# LOC_Os12g36194 Nucleoside diphosphate kinase in Oryza sativa

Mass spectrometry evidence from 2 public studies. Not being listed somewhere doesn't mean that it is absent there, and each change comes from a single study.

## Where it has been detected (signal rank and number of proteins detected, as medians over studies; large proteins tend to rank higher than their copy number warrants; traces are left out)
  shoot (Oryza sativa with Rhizoctonia solani): #560 of 4300 (1 study)
  leaf (Oryza sativa with Magnaporthe oryzae): #410 of 2300 (1 study)
  shoot: #780 of 4300 (1 study)